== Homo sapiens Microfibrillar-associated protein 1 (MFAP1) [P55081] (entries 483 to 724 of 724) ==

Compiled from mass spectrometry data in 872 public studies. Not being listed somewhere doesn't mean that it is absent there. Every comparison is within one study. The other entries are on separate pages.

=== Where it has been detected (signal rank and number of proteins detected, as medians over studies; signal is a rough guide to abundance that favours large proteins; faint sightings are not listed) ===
iPSC-derived macrophages; #3900 of 7200 (2 studies, 3600 to 4200)
oral squamous cell carcinoma; #3100 of 4600 (1 study)
NCI-H292 cells; #3500 of 6000 (1 study)
A549-hACE2 cells; #3800 of 6700 (1 study)
blood outgrowth endothelial cells; #4200 of 8300 (1 study)
HFF-1 cells; #3900 of 7200 (2 studies, 3300 to 4500)
A673 cells; #3600 of 5900 (2 studies, 3300 to 3800)
myotubes; #3200 of 4800 (1 study)
kidney tubulointerstitium; #3800 of 6800 (1 study)
OECM-1 cells; #3800 of 6700 (1 study)
A549-hACE2 cells (Homo sapiens with Severe acute respiratory syndrome coronavirus 2); #3900 of 6700 (1 study)
prefrontal cortex; #4400 of 8500 (1 study)
fibroblasts (Homo sapiens with human cytomegalovirus); #3900 of 6600 (1 study)
OE33 cells; #3500 of 5500 (1 study)
kidney; #3500 of 5400 (2 studies, 3000 to 4100)
granulosa cells; #3600 of 5700 (1 study)
umbilical vein endothelial cells; #3700 of 5900 (3 studies, 2700 to 4600)
pelvis; #3600 of 5400 (1 study)
A549 cells (Homo sapiens with Influenza B virus); #3600 of 5300 (1 study)
HFF-1 cells (Homo sapiens with Human betaherpesvirus 5); #3500 of 5100 (1 study)
mesangial cells; #4100 of 6800 (1 study)
intestinal organoid monolayers (Homo sapiens with microbial community); #4000 of 6300 (1 study)
induced hepatocytes; #3800 of 5900 (1 study)
MRC-5 cells (Homo sapiens with Simian adenovirus Y25 with Severe acute respiratory syndrome coronavirus 2); #3900 of 5900 (1 study)
colon goblet cells; #4100 of 6800 (1 study)
iPSC-derived endothelial cells; #4100 of 6700 (1 study)
MRC-5 cells; #3900 of 5900 (1 study)
intestinal epithelial cell monolayers; #3700 of 5500 (1 study)
AsPC-1 cells; #4100 of 6700 (1 study)
jejunal mucosa; #4100 of 6400 (1 study)
low-grade serous ovarian carcinoma cell lines; #3700 of 5500 (1 study)
HCCLM3 cells; #3900 of 5800 (1 study)
MEL202 R625G-DEG cells; #4600 of 7900 (1 study)
exocrine pancreas parenchyma; #4000 of 5900 (1 study)
skin organoid epidermis; #4400 of 7100 (1 study)
A549 cells (Homo sapiens with Human adenovirus C serotype 5); #3900 of 5600 (1 study)
cultured breast cell line; #4400 of 6900 (1 study)
cholangiocytes; #4700 of 7500 (1 study)
iPSC-derived dopaminergic neurons; #5200 of 8800 (1 study)
D283 Med cells; #5500 of 9600 (1 study)
thoracic aorta; #4700 of 6800 (1 study)
NCI-H660 cells; #5600 of 9500 (1 study)
placenta barrier model; #4900 of 7200 (1 study)

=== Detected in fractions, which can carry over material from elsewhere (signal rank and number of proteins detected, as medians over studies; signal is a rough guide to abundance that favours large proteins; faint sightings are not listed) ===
HEK293T cells, microsomes; #330 of 5600 (1 study)
Huh7 cells, nucleus; #310 of 4200 (1 study)
U2OS cells, chromatin; #400 of 3600 (2 studies, 250 to 540)
HEK293F cells, nucleus; #610 of 5100 (1 study)
HEK293 cells, nucleoplasm; #600 of 3700 (2 studies, 530 to 670)
HEK293 cells, chromatin; #780 of 4500 (1 study)
HCT116 cells, nucleus; #610 of 2700 (1 study)
foreskin fibroblasts, nucleus; #840 of 4500 (1 study)
U2OS cells, nucleus; #620 of 2300 (2 studies, 440 to 800)
BEAS-2B cells, nucleus; #790 of 3600 (1 study)
HEK293 cells, Sarkosyl-soluble fraction; #770 of 3300 (1 study)
SU-DHL-5 cells, chromatin; #790 of 3400 (1 study)
MDA-MB-231 cells, nucleus; #980 of 4600 (1 study)
RPE1 cells, chromatin; #1000 of 4600 (1 study)
K562 cells, lysosomal insoluble fraction; #960 of 3600 (1 study)
KBM-7 cells, chromatin; #920 of 3200 (1 study)
naive pluripotent stem cells, chromatin; #1500 of 5600 (1 study)
fibroblasts, nucleus; #1800 of 6600 (1 study)
fibroblasts, nucleus (Homo sapiens with Murine respirovirus); #1800 of 6600 (1 study)
glioblastoma cells, mitochondria-associated membranes; #1900 of 7500 (1 study)

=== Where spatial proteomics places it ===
nucleus; U2OS cells, NCI-H1568 cells, NCI-H1975 cells, NCI-H2009 cells, NCI-H727 cells, HEK293 cells, SGBS preadipocytes, iNeurons, CFBE41o- cells

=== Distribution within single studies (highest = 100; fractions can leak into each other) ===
autonomic ganglia cancer cell lines 100, bone cancer cell lines 94, endometrium cancer cell lines 84, haematopoietic and lymphoid cancer cell lines 78, down to thyroid cancer cells 27
HCC1937 cells 100, SUM185PE cells 77, MDA-MB-453 cells 75, HCC1599 cells 64, down to HCC2157 cells 29
embryoid bodies 100, induced pluripotent stem cells 81, foreskin fibroblasts 50
UT-7 cells 100, KG-1a cells 99, HEL92.1.7 cells 99, OCI-AML2 cells 87, down to HL-60 cells 35
A375 cells 100, RPMI-7951 cells 78, SK-MEL-1 cells 69, G-361 cells 57, down to SK-MEL-3 cells 46
KYSE-270 cells 100, SU.86.86 cells 80, TT cells 60, COR-L24 cells 45
induced pluripotent stem cells 100, iPSC-derived endothelial cells 39, HUVEC 20
Hep3B cells 100, HLE cells 68, PH5CH hepatocytes 54, Huh7 cells 42, down to PLC/PRF/5 cells 33
LPS141 cells 100, Jurkat cells 94, K562 cells 94, A431 cells 75, down to MCF7 cells 48
HPAC cells 100, SW1990 cells 72, PANC-1 cells 69, AsPC-1 cells 50, down to Panc 10.05 cells 25
Hep3B cells 100, HLE cells 68, PH5CM-LTb1 cells 62, PH5CH-LTm cells 56, down to PLC/PRF/5 cells 33
fractions of neural stem cells: nucleus 100, whole 27, cytosol 19
fractions of HEK293T cells: microsomes 100, whole 97, REEP5-positive ER membrane vesicles 45
fractions of HEK293T cells: microsomes 100, whole 51, SEC61b-positive ER membrane vesicles 34

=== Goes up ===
primary human brain astrocytes cultured from healthy cortical tissue | SARS-CoV-2 infection vs mock | 1.5x (n=3)
primary human brain astrocytes cultured from healthy cortical tissue | HIV-1 and SARS-CoV-2 co-infection vs mock | 1.6x (n=3)
colon tissue from colorectal cancer patients | colorectal cancer tumor vs adjacent normal tissue | 1.9x (n=45)
normal human epidermal keratinocytes cultured from neonatal foreskin | Q-VD-OPh vs DMSO vehicle | quantified only in Q-VD-OPh (n=3)
human HCT116 colorectal cancer cells | CSC-enriched spheroids in serum-free 3D culture vs adherent parental cells in serum-containing medium | 1.7x (n=3)
mitochondria isolated from human HEK293 cells | MG132 vs untreated, in wild type | 2x (n=3)
human HT-29 colorectal adenocarcinoma cells | 50 µM mitragynine (24 h) vs DMSO vehicle | 1.5x (n=5)
human induced pluripotent stem cells 201B7 vs human dermal fibroblasts HDF1388 in culture | iPSC 201B7 vs parental dermal fibroblasts | 3.9x (n=3)
human Ff-I01 iPSCs differentiated into hepatocyte-like cells in 2D culture | day 7 of differentiation vs day 0 iPSCs | 1.5x (n=3)
liver tissue from patients with hepatocellular carcinoma | hepatocellular carcinoma tumor vs adjacent non-tumor tissue | 1.7x (n=124)
surgically resected lung tissue from lung adenocarcinoma patients | lung adenocarcinoma vs matched adjacent normal lung | 2.1x (n=22)
human SW620 colorectal cancer cells | oxaliplatin vs untreated, both with OGT knockdown | 2.9x (n=3)

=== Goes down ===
human ASC/TERT1 adipose-derived mesenchymal stem cells carrying an empty vector | osteogenic induction for 14 days vs growth medium (day 0), mock control cells | 1.7x (n=3)
brain organoids derived from human induced pluripotent stem cells | prototypic OROV BeAn infection vs mock | 4x (n=3)
brain organoids derived from human induced pluripotent stem cells | novel reassortant OROV infection vs mock | 3.2x (n=3)
human Calu-3 cells | SARS-CoV-2 infection (24 h) vs mock | 1.3x (n=3)
human cerebral organoids derived from stem cells | day 70 vs day 0 of differentiation | 1.5x (n=4)
human cerebral organoids derived from stem cells | day 120 vs day 0 of differentiation | 1.6x (n=4)
human CHLA-25 Ewing sarcoma cells with doxycycline-inducible EWSR1-ERG shRNA | doxycycline-induced EWSR1-ERG knockdown vs untreated | 1.5x (n=3)
cortical neurons differentiated from human induced pluripotent stem cells vs neural progenitor cells differentiated from human induced pluripotent stem cells | neurons vs neural progenitor cells | 1.9x (n=6)
10-week cortical organoids differentiated from human induced pluripotent stem cells vs human induced pluripotent stem cells (UCLiOO017-A-1 line) | cortical organoids (IDMA medium) vs undifferentiated iPSCs | 3.1x (n=3)
10-week cortical organoids differentiated from human induced pluripotent stem cells vs human induced pluripotent stem cells (UCLiOO017-A-1 line) | cortical organoids (BrainPhys medium) vs undifferentiated iPSCs | 6.2x (n=3)
human HAP1 cells | IFNα2a vs untreated, in USP18 knockout | quantified only in KO (n=3)
human HEK293T cells | MG132 vs DMSO in complete medium | 1.6x (n=4)
CD34-positive hematopoietic stem cells from mobilized peripheral blood of healthy donors, expanded in vitro | 14 days on 3D PDMS scaffolds vs day 0 | 1.5x (n=4)
secreted proteins in serum-free conditioned medium of human HS-5 bone marrow stromal cells | LYN knockout vs wild type | quantified only in LYN WT (n=3)
human HT-1080 fibrosarcoma cells | miR-940 overexpression vs control pre-miR transfection | 1.5x (n=4)
proliferative early-passage human IMR90 lung fibroblasts | Inflachromene (5 days) vs untreated | 1.6x (n=3)
H9 human embryonic stem cells differentiating into induced neurons by NGN2 induction | day 1 vs day 0 of neuronal differentiation | 1.5x (n=2)
H9 human embryonic stem cells differentiating into induced neurons by NGN2 induction | day 2 vs day 0 of neuronal differentiation | 1.4x (n=2)
H9 human embryonic stem cells differentiating into induced neurons by NGN2 induction | day 4 vs day 0 of neuronal differentiation | 1.4x (n=2)
H9 human embryonic stem cells differentiating into induced neurons by NGN2 induction | day 6 vs day 0 of neuronal differentiation | 1.5x (n=2); this study has 3 more such comparisons
human iPSC-derived cells carrying doxycycline-inducible NGN2, cultured feeder-free | day 7 of neuronal induction vs undifferentiated iPSCs | 1.7x (n=3)
human iPSC-derived cells carrying doxycycline-inducible NGN2, cultured feeder-free | day 14 of neuronal induction vs undifferentiated iPSCs | 2.1x (n=3)
human iPSC-derived cardiomyocytes | day 60 vs day 5 of maturation, wild type | 4.8x (n=3)
human iPSC-derived cardiomyocytes | day 60 vs day 5 of maturation, cTnC D65A mutant | 4.2x (n=3)
human iPSC-derived endothelial cells vs human induced pluripotent stem cells | iPSC-derived endothelial cells (day 21) vs undifferentiated iPSCs | 2.5x (n=3)
human induced pluripotent stem cells differentiated into keratinocytes in culture | day 17 of differentiation vs day 0 | 1.7x (n=5)
human KOLF2.1J iPSCs differentiated into neurons in culture | day 10 of neuronal differentiation vs undifferentiated iPSCs | 2.7x (n=5)
human KOLF2.1J iPSCs differentiated into neurons in culture | day 14 of neuronal differentiation vs undifferentiated iPSCs | 2.8x (n=5)
human KOLF2.1J iPSCs differentiated into neurons in culture | day 21 of neuronal differentiation vs undifferentiated iPSCs | 3.5x (n=5)
human KOLF2.1J iPSCs differentiated into neurons in culture | day 28 of neuronal differentiation vs undifferentiated iPSCs | 3.4x (n=5)
human iPSC-derived (KOLF2.1J) neurons differentiated for 21 days | H1N1 (MOI 5, 48 h) vs mock infection | 1.8x (n=3)
human iPSC-derived (KOLF2.1J) neurons differentiated for 21 days | H1N1 (MOI 5, 5 days) vs mock infection | 2.3x (n=3)
human iPSC-derived (KOLF2.1J) neurons differentiated for 21 days | HSV-1 (MOI 0.1, 5 days) vs mock infection | 1.7x (n=3)
human Ff-I01 iPSCs differentiated into hepatocyte-like cells in 2D culture | day 21 of differentiation vs day 0 iPSCs | 1.9x (n=3)
lysosomes isolated by Lyso-IP from human K562 CRISPRi cells (total lysosomal extract) | MYLIP knockdown vs non-targeting control | 1.4x (n=3)
lysosomes isolated by Lyso-IP from human K562 CRISPRi cells (total lysosomal extract) | ATP6V1E1 knockdown vs non-targeting control | 1.6x (n=3)
kidney organoids differentiated from human induced pluripotent stem cells | day 34 vs day 22 of differentiation | 1.6x (n=3)
laser-microdissected cells from FFPE lymph node tissue of a patient with composite lymphoma | classical Hodgkin lymphoma cells vs small lymphocytic lymphoma cells | 2.1x (n=4, technical repeats)
human MDA-MB-231 breast cancer cells | palbociclib (7 days) vs DMSO, in serum-containing medium | 2.1x (n=2)
human MDA-MB-231 breast cancer cells | palbociclib (7 days) vs DMSO, serum-free medium for the last 24 h | 1.9x (n=3)
human MDA-MB-231 breast cancer cells | actinomycin D (18 h) vs untreated | 1.6x (n=5)
human MDA-MB-231 triple-negative breast cancer cells | radioresistant vs parental (radiosensitive) | 1.7x (n=3)
primary human myotubes differentiated in culture from skeletal muscle myoblasts in serum-free medium | IGF1 supplementation vs none, day 5 of differentiation | 2x (n=4)
primary human myotubes differentiated in culture from skeletal muscle myoblasts in serum-free medium | IGF1 supplementation vs none, day 7 of differentiation | 1.7x (n=4)
primary human myotubes differentiated in culture from skeletal muscle myoblasts in serum-free medium | IGF1 supplementation vs none, day 8 of differentiation | 1.7x (n=4)
primary human myotubes differentiated in culture from skeletal muscle myoblasts in serum-free medium | day 10 vs day 1 of differentiation, with IGF1 | 1.9x (n=4)
human OV231 ovarian cancer cells | wheldone (1 µM, 24 h) vs DMSO | 1.5x (n=3)
pancreatic cells differentiated in vitro from human embryonic stem cell line HUES8 | day 59 duct-like organoids vs day 13 pancreatic progenitors | 1.4x (n=3)
human PC3 prostate cancer cells vs human RWPE-1 benign prostate epithelial cells | PC3 prostate cancer cells vs benign RWPE-1 cells, both in MEM | 1.6x (n=3)
human ReNcell neural stem cells differentiated into neurons | day 8 vs day 0 of neuronal induction, 2D culture | 1.4x (n=2)
human ReNcell neural stem cells differentiated into neurons | day 18 vs day 0 of neuronal induction, 2D culture | 1.9x (n=2)
human RPE1 cells arrested in G1 with palbociclib | palbociclib 6 days vs 2 days | 1.4x (n=3)
human RPE1 cells arrested in G1 with palbociclib | palbociclib alone (enlarged) vs palbociclib plus Torin1 for 6 days | 1.3x (n=3)
human SH-SY5Y neuroblastoma cells | FT671 vs DMSO, undifferentiated | 1.6x (n=3)
full-thickness skin biopsies from leg wounds of healthy older adults | 7 days after wounding vs 1 day after wounding | 1.3x (n=14)
human U937 promonocytic cells | DON vs untreated | 1.5x (n=3)
human U937 promonocytic cells | DON plus prostratin vs untreated | 1.5x (n=3)
human WI-38 fibroblast cells | aging vs control | 2.4x

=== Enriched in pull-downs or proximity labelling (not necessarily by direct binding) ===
streptavidin pull-downs of biotinylated proteins from human AD-293 cells transiently expressing BirA* fusions, grown with biotin | BirA*-TLK2 pull-down vs BirA* alone | 2.8x (n=9)
immunoprecipitates from cultured human cells carrying a control Renilla sgRNA | DHX15 pull-down vs control IgG | 8.6x (n=3)
anti-CK1α immunoprecipitates from human cultured cells | wild-type (0 h) CK1α pull-down vs CK1α knockout | 2.1x (n=4)
streptavidin pull-downs of biotinylated proteins from fixed human cultured cells | XIST RNA FISH+ labeling vs control | 2.1x (n=3)
anti-FLAG pull-downs from human DU145 cells | SpCas9-Flag pull-down vs negative control pull-down | quantified only in SpCas9-Flag (n=3)
BioID streptavidin pull-downs of BirA*-ARGLU1 from human Flp-In T-REx 293 cells vs streptavidin pull-downs of BirA* control from human Flp-In T-REx 293 cells | BirA*-ARGLU1 pull-down vs BirA* alone, both vehicle-treated | 27x (n=2)
streptavidin BioID pull-downs from human HEK293 T-REx Flp-In cells | BirA*-ALKBH5 pull-down vs BirA* alone | 2.9x (n=3)
streptavidin BioID pull-downs from human HEK293 T-REx Flp-In cells | BirA*-METTL3 (N-terminal) pull-down vs BirA* alone | 2.4x (n=4)
chromatin immunoprecipitates from doxycycline-induced human H9-TCF7L1 embryonic stem cells | anti-FLAG (FLAG-TCF7L1) pull-down vs IgG control | 8.7x (n=3)
anti-V5 pull-downs from human HAP1 cells | GSE1-V5 pull-down vs untagged control pull-down, both etoposide-treated | 2.3x (n=3)
streptavidin pull-downs from human HCT116 cells | RPN11-tag pull-down vs untagged wild-type control, both crosslinked | quantified only in RPN11 bait (n=2)
streptavidin pull-downs from human HCT116 cells | RPN11-biotin pull-down vs untagged wild-type control, not crosslinked | quantified only in RPN11 bait (n=2)
proximity-labelled proteins in human Flp-In T-REx 293 UPF3B knockout cells | TurboID-UPF3B wild type vs TurboID control | quantified only in UPF3B wild type (n=3)
streptavidin pull-downs of biotinylated proteins from human HEK293 Flp-In T-REx cells expressing FLAG-TurboID constructs | full-length RNPS1-TurboID vs NLS-TurboID control | 16x (n=4)
streptavidin pull-downs of biotinylated proteins from human HEK293 Flp-In T-REx cells expressing FLAG-TurboID constructs | RNPS1 C-terminal deletion-TurboID vs NLS-TurboID control | 4.7x (n=4)
streptavidin pull-downs of biotinylated proteins from human HEK293 Flp-In T-REx cells expressing FLAG-TurboID constructs | RNPS1 RRM-TurboID vs NLS-TurboID control | 2.5x (n=4)
streptavidin pull-downs of biotinylated proteins from human HEK293 Flp-In T-REx cells expressing Myc-UltraID constructs | full-length RNPS1-UltraID vs NLS-UltraID control | 27x (n=4)
streptavidin pull-downs from human HEK293 cells | EHMT2-BirA*Flag pull-down vs BirA*Flag alone | 7.7x (n=3)
streptavidin pull-downs from human HEK293 cells | tLT330-BirA*Flag pull-down vs BirA*Flag alone | 3.5x (n=3)
streptavidin pull-downs from human HEK-293 cells expressing AP-ubiquitin and BirA constructs | BirA-RAD18 vs BirA control, both UV-exposed with biotin | 2.2x (n=3)
anti-FLAG pull-downs from human HEK293T cells | FLAG-GABARAPL1 pull-down vs control | 52x (n=2)
human 293T cells | organic solvent extraction of cross-linked nucleic acid-protein complexes vs total cell lysate | 3.6x (n=3)
anti-GFP pull-downs from human HEK293T cells expressing EGFP-RBM10 vs anti-GFP pull-downs from human HEK293T cells expressing EGFP | EGFP-RBM10 pull-down vs EGFP alone, both untreated | quantified only in RBM10 untreated (n=3)
Strep-Tactin XT pull-downs from human HEK293T cell lysate | E6AP-Ub conjugate pull-down vs empty beads | 3x (n=3)
Strep-Tactin XT pull-downs from human HEK293T cell lysate | E6AP-Ub conjugate pull-down vs ubiquitin bait pull-down | 3.4x (n=3)
Strep-Tactin XT pull-downs from human HEK293T cell lysate | E6AP-Ub conjugate pull-down vs E6AP C820K bait alone | 3.9x (n=3)
streptavidin bead pull-downs from lysate of human INA-6 myeloma cells | probe BG135 pull-down vs control beads | 250x (n=3)
streptavidin bead pull-downs from lysate of human INA-6 myeloma cells | probe BG137 pull-down vs control beads | 51x (n=3)
co-immunoprecipitations from nuclear fractions of human LNCaP-AR cells | anti-BAF155 pull-down vs rabbit IgG control | quantified only in BAF155 LNCaP-AR (n=2)
anti-GFP pull-downs from human MCF-7 cells expressing doxycycline-induced GFP-tagged proteins | GFP-GABARAP pull-down vs GFP-3xFLAG alone | quantified only in GABARAP (n=4)
anti-GFP pull-downs from human MCF-7 cells expressing doxycycline-induced GFP-tagged proteins | GFP-GABARAPL2 pull-down vs GFP-3xFLAG alone | quantified only in GABARAPL2 (n=4)
anti-Flag BAR pull-downs from human MCF7-Tet-Off cells with inducible ERα-Flag | ERα-Flag BAR without doxycycline vs with doxycycline (ERα-Flag silenced) | quantified only in ERα-Flag expressed (n=3)
anti-GFP pull-downs from human MDA-MB-231 cells expressing SRSF7-GFP vs anti-GFP pull-downs from human MDA-MB-231 cells expressing GFP | SRSF7-GFP pull-down vs GFP alone, both with DMSO-free untreated cells | 9.9x (n=4)
streptavidin pull-downs of biotinylated proteins from human MRC-5/hTERT lung fibroblasts expressing TurboID fusions | IRF9-TurboID vs TurboID-GFP, both with IFN-α2 for 20 min | quantified only in IRF9 20 min (n=3)
streptavidin pull-downs of biotinylated proteins from human MRC-5/hTERT lung fibroblasts expressing TurboID fusions | IRF9-TurboID vs TurboID-GFP, both with IFN-α2 for 120 min | quantified only in IRF9 120 min (n=3)
co-immunoprecipitations from nuclear fractions of human NCI-H660 cells | anti-BAF155 pull-down vs rabbit IgG control | quantified only in BAF155 H660 (n=3)
RIME pull-downs from human OCI-Ly7 lymphoma cells | anti-PCGF6 pull-down vs rabbit IgG, DMSO-treated cells | 3.2x (n=4)
anti-CHD1 RIME pull-downs of cross-linked chromatin from human prostate cancer cells vs anti-IgG RIME pull-downs of cross-linked chromatin from human prostate cancer cells | CHD1 pull-down vs IgG control | quantified only in CHD1 IP (n=2)
BioID proximity-labelled proteins from human T-REx HEK293 cells | NS5 BioID vs negative control | 3.5x (n=4)
streptavidin pull-downs from human U2OS Flp-In T-REx cells expressing TurboID fusions, induced with tetracycline for 24 h | TurboID-Δ133p53β pull-down vs TurboID alone | 2.1x (n=3)
streptavidin pull-downs from human embryonic stem cell-derived ventricular cardiomyocytes | ZNF436-TurboID pull-down vs GFP control pull-down, both with biotin | quantified only in ZNF436 bait (n=2)

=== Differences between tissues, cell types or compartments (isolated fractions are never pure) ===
archival FFPE triple-negative breast cancer tissue, laser-microdissected cellular neighborhoods | immune-enriched vs tumor-enriched cellular neighborhood | 2.5x lower (n=4)
Homo sapiens culture medium | CAF secretome vs colorectal cancer cell secretome | 1.6x lower (n=9)
Homo sapiens CD4+ T cells | nucleus vs cytosol, resting cells | 9.6x higher (n=3)
cortical brain tissue of healthy adult humans | isolated cerebral vessels vs bulk cortical tissue | 8.6x higher (n=4)
Homo sapiens cultured cells | nucleus vs cytoplasm in mock-infected cells | 88x higher (n=4)
Homo sapiens | fibroblasts vs iPSCs | 1.6x lower (n=3)
Homo sapiens foreskin fibroblasts | nuclear vs cytoplasmic fraction, mock-infected | 44x higher (n=3)
Homo sapiens HEK293F cells | nuclear fraction vs cytoplasmic fraction | quantified only in nucleus input (n=4)
human HEK293T cells expressing cleavable epitope-tagged SEC61b | microsomes vs cell lysate | 1.7x higher (n=3)
Homo sapiens | HUVECs vs iPSCs | 3.9x lower (n=3)
Homo sapiens iPSC-derived cortical neurons | neurites vs somata, wild-type ZNF804A | 2.5x lower (n=5)
human neural stem cells | nucleus vs whole cell input | 3.6x higher (n=4)
human neural stem cells | nucleus vs cytosol | 5.2x higher (n=4)
Homo sapiens | hSYN1::dTomato+ neurons vs SOX2::EGFP+ progenitors at day 40 | 1.5x higher (n=3)
Homo sapiens | SCC-25 cells vs HSC-6 cells | 1.8x lower (n=3)

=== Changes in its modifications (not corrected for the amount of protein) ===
K33 acetylation (P55081): human HAP1 cells | HDAC3 knockout with catalytically inactive HDAC3 vs wild type | 1.6x higher (n=3)
S116 phosphorylation (P55081): human MIA PaCa-2 pancreatic cancer cells | MRTX1257 (24 h) vs DMSO | 1.3x higher (n=4)
S116 phosphorylation (P55081): human retinal pigment epithelial cells | USP7 inhibitor (2 h) vs untreated | 1.5x lower (n=3)
S116 phosphorylation (P55081): human retinal pigment epithelial cells | USP7 inhibitor (4 h) vs untreated | 1.5x lower (n=2)
S116 phosphorylation (P55081): human retinal pigment epithelial cells | okadaic acid vs untreated | 1.7x lower (n=3)
S116 phosphorylation (P55081): differentiated human SGBS adipocytes at day 12 | 2 µM rosiglitazone vs solvent control | 4.4x higher (n=4)
S116 phosphorylation (P55081): differentiated human SGBS adipocytes at day 12 vs human SGBS preadipocytes | differentiated adipocytes (solvent) vs preadipocytes | 6.2x lower (n=4)
S116 phosphorylation (P55081): human SW837 colorectal cancer cells | MRTX1257 (72 h) vs DMSO | 1.4x higher (n=4)
S118 phosphorylation (P55081): human RPE1 epithelial cells | DYRK1B-SFB overexpression (doxycycline, 36 h) vs DYRK1B control line | 3.5x lower (n=2)
S118 phosphorylation (P55081): differentiated human SGBS adipocytes at day 12 | 2 µM rosiglitazone vs solvent control | 4.9x higher (n=4)
S118 phosphorylation (P55081): differentiated human SGBS adipocytes at day 12 vs human SGBS preadipocytes | differentiated adipocytes (solvent) vs preadipocytes | 5.9x lower (n=4)
S118 phosphorylation (P55081): human SW837 colorectal cancer cells | MRTX1257 (24 h) vs DMSO | 1.3x higher (n=4)
S118 phosphorylation (P55081): human SW837 colorectal cancer cells | MRTX1257 (72 h) vs DMSO | 1.3x higher (n=4)
S133 phosphorylation (P55081): human SW-480 colorectal adenocarcinoma cells | LB-100 (4 µM, 12 h) vs untreated | 1.7x lower (n=4)
S432 phosphorylation (P55081): human BL-2 Burkitt lymphoma cells | 30 min anti-IgM stimulation vs unstimulated, both with DMSO solvent | 1.8x lower (n=2)
S432 phosphorylation (P55081): human pancreatic ductal adenocarcinoma cells | copanlisib (24 h) vs vehicle control (24 h) | 2.3x lower (n=3)
S432 phosphorylation (P55081): human pancreatic ductal adenocarcinoma cells | copanlisib plus subasumstat (24 h) vs vehicle control (24 h) | 2.3x lower (n=3)
S432 phosphorylation (P55081): human U937 cells (control clones) | TNF plus Smac mimetic plus IDN-6556 vs TNF plus Smac mimetic (3 h) | quantified only in TNF+Smac 3 h (n=7)
S52 phosphorylation (P55081): human ACHN kidney cancer cells with RICTOR shRNA vs human ACHN kidney cancer cells with scrambled shRNA | RICTOR shRNA vs scrambled shRNA, both after ionizing irradiation | 8.3x higher (n=4)
S52 and/or S53 phosphorylation (P55081): human Jurkat T cells | activation for 15 min vs unstimulated | 3.4x higher (n=3)
S52 and/or S53 phosphorylation (P55081): human Jurkat T cells | activation for 6 h vs unstimulated | 9.1x higher (n=3)
S52 and/or S53 phosphorylation (P55081): human Jurkat T cells | activation for 18 h vs unstimulated | 2.7x higher (n=3)
S52 and/or S53 phosphorylation (P55081): human retinal pigment epithelial cells | okadaic acid vs untreated | 1.4x lower (n=3)
S53 phosphorylation (P55081): human ACHN kidney cancer cells with RICTOR shRNA vs human ACHN kidney cancer cells with scrambled shRNA | RICTOR shRNA vs scrambled shRNA, both after ionizing irradiation | 8.3x higher (n=4)
S53 phosphorylation (P55081): human SW-480 colorectal adenocarcinoma cells | LB-100 (4 µM, 12 h) vs untreated | 1.9x lower (n=4)
S80 phosphorylation (P55081): human RPE1 epithelial cells | DYRK1B-SFB overexpression (doxycycline, 36 h) vs DYRK1B control line | 1.4x lower (n=2)
S81 phosphorylation (P55081): human RPE1 epithelial cells | DYRK1B-SFB overexpression (doxycycline, 36 h) vs DYRK1B control line | 1.5x lower (n=2)
S94 phosphorylation (P55081): human cardiac myocytes (HCM) in culture | 10% serum (10 min) vs untreated | 2.2x higher (n=4)
S94 phosphorylation (P55081): human HaCaT cells | 10% serum (10 min) vs untreated | 3.1x higher (n=4)
S94 phosphorylation (P55081): human retinal pigment epithelial cells | USP7 inhibitor (2 h) vs untreated | 1.3x higher (n=3)
S94 phosphorylation (P55081): human retinal pigment epithelial cells | USP7 inhibitor (4 h) vs untreated | 1.3x higher (n=2)
S94 phosphorylation (P55081): human RPE1 epithelial cells | DYRK1B-SFB overexpression (doxycycline, 36 h) vs DYRK1B control line | 1.7x higher (n=2)
S94 phosphorylation (P55081): human pluripotent stem cells differentiating into cerebral organoids | 4 days vs 0 min of differentiation | 1.3x higher (n=4)
S94 phosphorylation (P55081): human U937 cells (control clones) | TNF (3 h) vs DMSO vehicle | 3.2x higher (n=7)
T267 phosphorylation (P55081): human HMEC-1 microvascular endothelial cells | cardiac progenitor cell EVs (30 min) vs PBS | 1.6x higher (n=3)
T267 phosphorylation (P55081): human OVCAR5 ovarian cancer cells | cisplatin for 24 h vs untreated, V5 control cells | quantified only in V5 untreated (n=4)
T267 phosphorylation (P55081): human retinal pigment epithelial cells | okadaic acid vs untreated | 1.4x lower (n=3)
T267 phosphorylation (P55081): human RPE-1 retinal pigment epithelial cells | kinase-dead DYRK1A(K188R)-SFB vs wild-type DYRK1A-SFB overexpression | 1.5x lower (n=4)